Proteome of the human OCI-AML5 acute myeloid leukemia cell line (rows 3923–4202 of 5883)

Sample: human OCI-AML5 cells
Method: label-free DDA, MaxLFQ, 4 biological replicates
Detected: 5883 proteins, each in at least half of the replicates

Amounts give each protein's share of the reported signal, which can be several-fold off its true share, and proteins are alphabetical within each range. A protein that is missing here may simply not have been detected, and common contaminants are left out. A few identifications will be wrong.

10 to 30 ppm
ABHD16A [O95870]; ABHD17B [Q5VST6]; ACOT9 [Q9Y305]; ACOX3 [O15254]; ACTR10 [Q9NZ32]; ADO [Q96SZ5]; AFG2B [Q9BVQ7]; AFTPH [Q6ULP2].
AGA [P20933]; AGTPBP1 [Q9UPW5]; AKT2 [P31751]; ALAS1 [P13196]; ALDH1L2 [Q3SY69]; ANAPC4 [Q9UJX5]; ANO6 [Q4KMQ2]; APOOL [Q6UXV4].
ARHGEF10 [O15013]; ARL1 [P40616]; ARL15 [Q9NXU5]; ARMCX3 [Q9UH62]; ARPC1A [Q92747]; ASL [P04424]; ATG5 [Q9H1Y0]; BCKDHB [P21953].
BCKDK [O14874]; BORCS7 [Q96B45]; BRAP [Q7Z569]; BRD7 [Q9NPI1]; BST1 [Q10588]; BUD13 [Q9BRD0]; BUD23 [O43709]; C8orf82 [Q6P1X6].
CACTIN [Q8WUQ7]; CASP8 [Q14790]; CCDC134 [Q9H6E4]; CCDC91 [Q7Z6B0]; CCM2 [Q9BSQ5]; CDC45 [O75419]; CDCA2 [Q69YH5]; CDCA8 [Q53HL2].
CEBPE [Q15744]; CENPB [P07199]; CERS6 [Q6ZMG9]; CFAP20 [Q9Y6A4]; CIB1 [Q99828]; CLK3 [P49761]; CLPTM1L [Q96KA5]; CLU [P10909].
COG4 [Q9H9E3]; COG6 [Q9Y2V7]; COX7A2L [O14548]; CREB1/CREM [P16220]; CSNK1G2 [P78368]; CYFIP2 [Q96F07]; DACH1 [Q9UI36]; DCTN3 [O75935].
DCTN6 [O00399]; DEGS1 [O15121]; DENND4B [O75064]; DHX33 [Q9H6R0]; DNAJC21 [Q5F1R6]; DPH2 [Q9BQC3]; DTNA [Q9Y4J8]; ECD [O95905].
ECE2 [O60344]; EFR3A [Q14156]; EHHADH [Q08426]; ELMOD2 [Q8IZ81]; ELP4 [Q96EB1]; EMB [Q6PCB8]; EML2 [O95834]; ERCC3 [P19447].
ERCC6L [Q2NKX8]; ERLEC1 [Q96DZ1]; ETNK1 [Q9HBU6]; EXOC6 [Q8TAG9]; FAM210A [Q96ND0]; FAM98A [Q8NCA5]; FAM98C [Q17RN3]; FBXO7 [Q9Y3I1].
FNDC3B [Q53EP0]; FOXRED1 [Q96CU9]; FRY [Q5TBA9]; FSAF1 [Q8NDD1]; FUCA1 [P04066]; FUCA2 [Q9BTY2]; GALC [P54803]; GBP2 [P32456].
GHDC [Q8N2G8]; GLRX [P35754]; GNG2 [P59768]; GOLGA4 [Q13439]; GOLGA5 [Q8TBA6]; GSE1 [Q14687]; GSK3A [P49840]; HACL1 [Q9UJ83].
HAUS1 [Q96CS2]; HECTD4 [Q9Y4D8]; HGF [P14210]; HIP1R [O75146]; HLA-DPA1 [P20036]; HPS6 [Q86YV9]; HVCN1 [Q96D96]; IER3IP1 [Q9Y5U9].
IFRD2 [Q12894]; IGFBP4 [P22692]; IMPACT [Q9P2X3]; INPP5B [P32019]; INSR [P06213]; INTS10 [Q9NVR2]; INTS11 [Q5TA45]; INTS12 [Q96CB8].
ITM2C [Q9NQX7]; JUNB [P17275]; JUND [P17535]; KAT2A [Q92830]; KATNA1 [O75449]; KDM5B [Q9UGL1]; KDM5C [P41229]; KDSR [Q06136].
KHNYN [O15037]; KLHDC4 [Q8TBB5]; KTI12 [Q96EK9]; LAGE3 [Q14657]; LAMC1 [P11047]; LAMP5 [Q9UJQ1]; LDAH [Q9H6V9]; LGALS12 [Q96DT0].
LIN7A [O14910]; LPCAT3 [Q6P1A2]; LRRFIP2 [Q9Y608]; LRSAM1 [Q6UWE0]; LSP1 [P33241]; MAPK3 [P27361]; MARCHF5 [Q9NX47]; MEAF6 [Q9HAF1].
MED14 [O60244]; MED15 [Q96RN5]; MED17 [Q9NVC6]; METTL14 [Q9HCE5]; METTL2B/METTL2A [Q6P1Q9]; MFSD1 [Q9H3U5]; MIS18BP1 [Q6P0N0]; MKRN2 [Q9H000].
MMAB [Q96EY8]; MNAT1 [P51948]; MPHOSPH6 [Q99547]; MPRIP [Q6WCQ1]; MRM1 [Q6IN84]; MRPL22 [Q9NWU5]; MRPL33 [O75394]; MRPL34 [Q9BQ48].
MRPS33 [Q9Y291]; MTF2 [Q9Y483]; MTIF3 [Q9H2K0]; MTMR12 [Q9C0I1]; MTSS1 [O43312]; NAA20 [P61599]; NAAA [Q02083]; NAT1 [P18440].
NCK1 [P16333]; NCKIPSD [Q9NZQ3]; NEU1 [Q99519]; NGLY1 [Q96IV0]; NIT1 [Q86X76]; NMRAL1 [Q9HBL8]; NR2C2AP [Q86WQ0]; NUDT4 [Q9NZJ9].
PAN3 [Q58A45]; PARP4 [Q9UKK3]; PBXIP1 [Q96AQ6]; PCBD1 [P61457]; PDPK1/PDPK2P [O15530]; PHF14 [O94880]; PHKG2 [P15735]; PIAS1 [O75925].
PIK3C2A [O00443]; PLEKHO2 [Q8TD55]; PMF1 [Q6P1K2]; POLB [P06746]; POLR2M [Q6EEV4]; PON2 [G3XAK4]; PRC1 [O43663]; PRORP [O15091].
PROSER2 [Q86WR7]; QSOX1 [O00391]; RAB27A [P51159]; RAB8B [Q92930]; RABGEF1 [Q9UJ41]; RABIF [P47224]; RALB [P11234]; RAP1A [P62834].
RASA1 [P20936]; RBM7 [Q9Y580]; RBMS1 [P29558]; RDH14 [Q9HBH5]; REPIN1 [Q9BWE0]; RFX1 [P22670]; RGS19 [P49795]; RIN3 [Q8TB24].
RMND5A [Q9H871]; RPP38 [P78345]; RSRC1 [Q96IZ7]; RWDD1 [Q9H446]; SCFD2 [Q8WU76]; SEC11C [Q9BY50]; SEMA4D [Q92854]; SENP3 [Q9H4L4].
SETD1A [O15047]; SH3BP5L [Q7L8J4]; SH3PXD2B [A1X283]; SHCBP1 [Q8NEM2]; SHPK [Q9UHJ6]; SIAE [Q9HAT2]; SIGMAR1 [Q99720]; SIRT5 [Q9NXA8].
SLC12A2 [P55011]; SLC27A4 [Q6P1M0]; SLC30A1 [Q9Y6M5]; SLC38A5 [Q8WUX1]; SLC39A10 [Q9ULF5]; SLC39A7 [Q92504]; SMARCAL1 [Q9NZC9]; SMG7 [Q92540].
SMN1 [Q16637]; SNUPN [O95149]; SNX9 [Q9Y5X1]; SPATS2L [Q9NUQ6]; SSNA1 [O43805]; STX12 [Q86Y82]; STX18 [Q9P2W9]; TAF10 [Q12962].
TAF2 [Q6P1X5]; TAF6L [Q9Y6J9]; TAMM41 [Q96BW9]; TBC1D10B [Q4KMP7]; TBC1D2B [Q9UPU7]; TBCC [Q15814]; TEX30 [Q5JUR7]; TFAP4 [Q01664].
TFB1M [Q8WVM0]; THADA [Q6YHU6]; THEM6 [Q8WUY1]; THNSL1 [Q8IYQ7]; TM7SF3 [Q9NS93]; TMED1 [Q13445]; TMEM11 [P17152]; TMEM209 [Q96SK2].
TMF1 [P82094]; TMX4 [Q9H1E5]; TOPBP1 [Q92547]; TRAPPC9 [Q96Q05]; TRIM5 [Q9C035]; TRMT10A [Q8TBZ6]; TTC39C [Q8N584]; TTI2 [Q6NXR4].
UBASH3B [Q8TF42]; UBR2 [Q8IWV8]; UHRF2 [Q96PU4]; UNC119B [A6NIH7]; UQCC2 [Q9BRT2]; USE1 [Q9NZ43]; USP25 [Q9UHP3]; UTP11 [Q9Y3A2].
UXT [Q9UBK9]; VAV3 [Q9UKW4]; VKORC1L1 [Q8N0U8]; VMA21 [Q3ZAQ7]; VPS39 [Q96JC1]; VPS53 [Q5VIR6]; VPS72 [Q15906]; WDR37 [Q9Y2I8].
WDR6 [Q9NNW5]; WIPI2 [Q9Y4P8]; ZBTB11 [O95625]; ZBTB8OS [Q8IWT0]; ZHX2 [Q9Y6X8]; ZNF148 [Q9UQR1]; ZNF330 [Q9Y3S2]; ZNF428 [Q96B54].